Proteins in conditioned medium of unprimed human adipose-derived mesenchymal stromal cells (rows 1–264 of 6615)

Mesenchymal stromal cells derived from human adipose tissue were cultured under standard oxygen without cytokine priming, and the proteins in their conditioned medium were profiled. Such secretomes are studied as cell-free alternatives to cell therapy. The medium holds both secreted proteins and intracellular material that reaches it through vesicles or cell death.

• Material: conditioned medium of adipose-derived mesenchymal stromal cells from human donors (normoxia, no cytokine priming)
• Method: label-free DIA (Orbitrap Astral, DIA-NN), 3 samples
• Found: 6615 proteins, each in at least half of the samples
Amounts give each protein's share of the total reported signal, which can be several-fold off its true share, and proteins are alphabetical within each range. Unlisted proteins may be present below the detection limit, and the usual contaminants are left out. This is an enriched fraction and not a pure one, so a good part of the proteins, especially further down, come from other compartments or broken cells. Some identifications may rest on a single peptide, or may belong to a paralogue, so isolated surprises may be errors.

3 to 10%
• COL1A1, Collagen alpha-1(I) chain
• COL1A2, Collagen alpha-2(I) chain
• COL6A1, Collagen alpha-1(VI) chain
• FN1, Fibronectin
• TIMP1, Metalloproteinase inhibitor 1
• VIM, Vimentin

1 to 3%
• ACTB, Actin, cytoplasmic 1
• COL3A1, Collagen alpha-1(III) chain
• COL6A2, Collagen alpha-2(VI) chain
• DCN, Decorin
• FSTL1, Follistatin-related protein 1
• H2AC21, Histone H2A type 2-B
• H2BC14, Histone H2B type 1-M
• MMP2, 72 kDa type IV collagenase
• SPARC, SPARC
• TGFBI, Transforming growth factor-beta-induced protein ig-h3

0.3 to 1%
• B2M, Beta-2-microglobulin
• BGN, Biglycan
• COL6A3, Collagen alpha-3(VI) chain
• COMP, Cartilage oligomeric matrix protein
• ENO1, Alpha-enolase
• FBN1, Fibrillin-1
• H2AC4/H2AC25/H2AC6, Histone H2A type 1-B/E
• H2AX, Histone H2AX
• H4C1, Histone H4
• HSPA5, Endoplasmic reticulum chaperone BiP
• IGFBP7, Insulin-like growth factor-binding protein 7
• LDHA, L-lactate dehydrogenase A chain
• LGALS1, Galectin-1
• LUM, Lumican
• MMP11, Stromelysin-3
• PCOLCE, Procollagen C-endopeptidase enhancer 1
• PFN1, Profilin-1
• POSTN, Periostin
• PPIA, Peptidyl-prolyl cis-trans isomerase A
• PTX3, Pentraxin-related protein PTX3
• RPL4, Large ribosomal subunit protein uL4
• SERPINE1, Plasminogen activator inhibitor 1
• SERPINF1, Pigment epithelium-derived factor
• THBS1, Thrombospondin-1
• TIMP2, Metalloproteinase inhibitor 2
• TPI1, Triosephosphate isomerase
• YWHAE, 14-3-3 protein epsilon

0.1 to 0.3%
• A1BG, Alpha-1B-glycoprotein
• ACTG1, Actin, cytoplasmic 2
• ACTN4, Alpha-actinin-4
• AHNAK, Neuroblast differentiation-associated protein AHNAK
• ALDOA, Fructose-bisphosphate aldolase A
• ANPEP, Aminopeptidase N
• ANXA1, Annexin A1
• ANXA2, Annexin A2
• C1R, Complement C1r subcomponent
• C1S, Complement C1s subcomponent
• CALR, Calreticulin
• CALU, Calumenin
• CD44, CD44 antigen
• CFL1, Cofilin-1
• CHI3L1, Chitinase-3-like protein 1
• CLU, Clusterin
• COL12A1, Collagen alpha-1(XII) chain
• COL5A1, Collagen alpha-1(V) chain
• CST3, Cystatin-C
• CTHRC1, Collagen triple helix repeat-containing protein 1
• CTSB, Cathepsin B
• EEF1A1, Elongation factor 1-alpha 1
• EEF2, Elongation factor 2
• EIF5A, Eukaryotic translation initiation factor 5A-1
• ENPP2, Autotaxin
• FBLN1, Fibulin-1
• FKBP10, Peptidyl-prolyl cis-trans isomerase FKBP10
• GAPDH, Glyceraldehyde-3-phosphate dehydrogenase
• H1-4, Histone H1.4
• H1-5, Histone H1.5
• H2BC26, Histone H2B type 3-B
• H3-7, Histone H3-7
• H3C1/H3C15, Histone H3.1
• HSP90AA1, Heat shock protein HSP 90-alpha
• HSPA8, Heat shock cognate 71 kDa protein
• HSPG2, Basement membrane-specific heparan sulfate proteoglycan core protein
• HTRA1, Serine protease HTRA1
• IDH1, Isocitrate dehydrogenase [NADP] cytoplasmic
• IGFBP3, Insulin-like growth factor-binding protein 3
• IGFBP4, Insulin-like growth factor-binding protein 4
• IGFBP6, Insulin-like growth factor-binding protein 6
• ISLR, Immunoglobulin superfamily containing leucine-rich repeat protein
• LAMA4, Laminin subunit alpha-4
• LAMB1, Laminin subunit beta-1
• LAMC1, Laminin subunit gamma-1
• LDHAL6B, L-lactate dehydrogenase A-like 6B
• LDHB, L-lactate dehydrogenase B chain
• LGALS3BP, Galectin-3-binding protein
• LMNA, Prelamin-A/C
• LOXL2, Lysyl oxidase homolog 2
• LTBP2, Latent-transforming growth factor beta-binding protein 2
• MDH2, Malate dehydrogenase, mitochondrial
• MFAP4, Microfibril-associated glycoprotein 4
• MIF, Macrophage migration inhibitory factor
• MMP1, Interstitial collagenase
• MMP3, Stromelysin-1
• MSN, Moesin
• NME1, Nucleoside diphosphate kinase A
• NME2, Nucleoside diphosphate kinase B
• NPM1, Nucleophosmin
• OLFML3, Olfactomedin-like protein 3
• P4HB, Protein disulfide-isomerase
• PDIA3, Protein disulfide-isomerase A3
• PGAM1, Phosphoglycerate mutase 1
• PKM, Pyruvate kinase PKM
• PPIB, Peptidyl-prolyl cis-trans isomerase B
• PRDX1, Peroxiredoxin-1
• PRDX2, Peroxiredoxin-2
• QSOX1, Sulfhydryl oxidase 1
• RPLP2, Large ribosomal subunit protein P2
• RPS27A, Ubiquitin-ribosomal protein eS31 fusion protein
• S100A10, Protein S100-A10
• S100A11, Protein S100-A11
• S100A4, Protein S100-A4
• S100A6, Protein S100-A6
• SERPINH1, Serpin H1
• SPON2, Spondin-2
• TAGLN2, Transgelin-2
• THBS2, Thrombospondin-2
• TKT, Transketolase
• TMSB10, Thymosin beta-10
• TMSB4X, Thymosin beta-4
• TNC, Tenascin
• TPM4, Tropomyosin alpha-4 chain
• TUBA1C, Tubulin alpha-1C chain
• TUBA4A, Tubulin alpha-4A chain
• TUBB6, Tubulin beta-6 chain
• TXN, Thioredoxin
• VCAN, Versican core protein
• YWHAZ, 14-3-3 protein zeta/delta

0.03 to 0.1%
• ACTG2, Actin, gamma-enteric smooth muscle
• ACTN1, Alpha-actinin-1
• AEBP1, Adipocyte enhancer-binding protein 1
• ANP32B, Acidic leucine-rich nuclear phosphoprotein 32 family member B
• ANXA5, Annexin A5
• AP2A1, AP-2 complex subunit alpha-1
• APP, Amyloid-beta precursor protein
• ATP5F1B, ATP synthase F(1) complex subunit beta, mitochondrial
• B4GALT1, Beta-1,4-galactosyltransferase 1
• C1RL, Complement C1r subcomponent-like protein
• C3, Complement C3
• CALM1/CALM2/CALM3, Calmodulin-1
• CCDC80, Coiled-coil domain-containing protein 80
• CCN2, CCN family member 2
• CCN5, CCN family member 5
• CD248, Endosialin
• CDH2, Cadherin-2
• CFD, Complement factor D
• CLEC11A, C-type lectin domain family 11 member A
• CLSTN1, Calsyntenin-1
• CLTC, Clathrin heavy chain 1
• COL14A1, Collagen alpha-1(XIV) chain
• COL15A1, Collagen alpha-1(XV) chain
• COL4A2, Collagen alpha-2(IV) chain
• COL5A2, Collagen alpha-2(V) chain
• COPG1, Coatomer subunit gamma-1
• COTL1, Coactosin-like protein
• CSTB, Cystatin-B
• CTSD, Cathepsin D
• CTSL, Procathepsin L
• CXCL12, Stromal cell-derived factor 1
• CXCL6, C-X-C motif chemokine 6
• CYCS, Cytochrome c
• DDAH1, N(G),N(G)-dimethylarginine dimethylaminohydrolase 1
• ECM1, Extracellular matrix protein 1
• EEA1, Early endosome antigen 1
• EEF1B2, Elongation factor 1-beta
• EEF1D, Elongation factor 1-delta
• EEF1G, Elongation factor 1-gamma
• EFEMP1, EGF-containing fibulin-like extracellular matrix protein 1
• EMILIN1, EMILIN-1
• ERH, Enhancer of rudimentary homolog
• ERO1A, ERO1-like protein alpha
• FBLN2, Fibulin-2
• FLNA, Filamin-A
• FLNC, Filamin-C
• FMOD, Fibromodulin
• FSCN1, Fascin
• GDI2, Rab GDP dissociation inhibitor beta
• GPI, Glucose-6-phosphate isomerase
• GSN, Gelsolin
• GSTO1, Glutathione S-transferase omega-1
• GSTP1, Glutathione S-transferase P
• H1-1, Histone H1.1
• HARS1, Histidine--tRNA ligase, cytoplasmic
• HNRNPA1, Heterogeneous nuclear ribonucleoprotein A1
• HNRNPA2B1, Heterogeneous nuclear ribonucleoproteins A2/B1
• HNRNPC, Heterogeneous nuclear ribonucleoproteins C1/C2
• HNRNPD, Heterogeneous nuclear ribonucleoprotein D0
• HNRNPK, Heterogeneous nuclear ribonucleoprotein K
• HSP90AB1, Heat shock protein HSP 90-beta
• HSP90B1, Endoplasmin
• HSPE1, 10 kDa heat shock protein, mitochondrial
• IGFBP5, Insulin-like growth factor-binding protein 5
• KRT8, Keratin, type II cytoskeletal 8
• LGALS3, Galectin-3
• LOX, Protein-lysine 6-oxidase
• LTBP1, Latent-transforming growth factor beta-binding protein 1
• MAP1A, Microtubule-associated protein 1A
• MAT2A, S-adenosylmethionine synthase isoform type-2
• MDH1, Malate dehydrogenase, cytoplasmic
• MFAP2, Microfibrillar-associated protein 2
• MMP14, Matrix metalloproteinase-14
• MXRA5, Matrix-remodeling-associated protein 5
• MYDGF, Myeloid-derived growth factor
• MYH9, Myosin-9
• MYL6, Myosin light polypeptide 6
• NCL, Nucleolin
• NID1, Nidogen-1
• NID2, Nidogen-2
• NUCB1, Nucleobindin-1
• OAF, Out at first protein homolog
• PARK7, Parkinson disease protein 7
• PCBP1, Poly(rC)-binding protein 1
• PDIA6, Protein disulfide-isomerase A6
• PGK1, Phosphoglycerate kinase 1
• PLEC, Plectin
• PLOD1, Procollagen-lysine,2-oxoglutarate 5-dioxygenase 1
• PPARD, Peroxisome proliferator-activated receptor delta
• PRDX5, Peroxiredoxin-5, mitochondrial
• PRDX6, Peroxiredoxin-6
• PRKCSH, Glucosidase 2 subunit beta
• PROCR, Endothelial protein C receptor
• PRRC2C, Protein PRRC2C
• PSAP, Prosaposin
• PSMA1, Proteasome subunit alpha type-1
• PSMA6, Proteasome subunit alpha type-6
• PTBP1, Polypyrimidine tract-binding protein 1
• PXDN, Peroxidasin homolog
• RCN1, Reticulocalbin-1
• RCN3, Reticulocalbin-3
• RPL10A, Large ribosomal subunit protein uL1
• RPL12, Large ribosomal subunit protein uL11
• RPLP0, Large ribosomal subunit protein uL10
• RPLP1, Large ribosomal subunit protein P1
• RPS12, Small ribosomal subunit protein eS12
• SEMA7A, Semaphorin-7A
• SERPINE2, Glia-derived nexin
• SERPING1, Plasma protease C1 inhibitor
• SH3BGRL3, SH3 domain-binding glutamic acid-rich-like protein 3
• SPOCK1, Testican-1
• SRPX, Sushi repeat-containing protein SRPX
• STC2, Stanniocalcin-2
• TAGLN, Transgelin
• TLN1, Talin-1
• TNXB, Tenascin-X
• TPM3, Tropomyosin alpha-3 chain
• TPT1, Translationally-controlled tumor protein
• TRAP1, Heat shock protein 75 kDa, mitochondrial
• TUBA4B, Tubulin-like protein alpha-4B
• TUBB, Tubulin beta chain
• TUBB3, Tubulin beta-3 chain
• TXNDC5, Thioredoxin domain-containing protein 5
• UBAC2, Ubiquitin-associated domain-containing protein 2
• UBE2N, Ubiquitin-conjugating enzyme E2 N
• UCHL1, Ubiquitin carboxyl-terminal hydrolase isozyme L1
• VASN, Vasorin
• VCL, Vinculin
• VCP, Transitional endoplasmic reticulum ATPase
• YWHAG, 14-3-3 protein gamma
• YWHAQ, 14-3-3 protein theta

Fibronectin, type I, III and VI collagens, TIMP1, SPARC and decorin lead the list, a typical fibroblast-like matrix signature, and cartilage oligomeric matrix protein and biglycan also rank high. Vimentin, histones and glycolytic enzymes among the top entries reflect intracellular material in the medium. Values are shares of the total protein signal, not absolute amounts.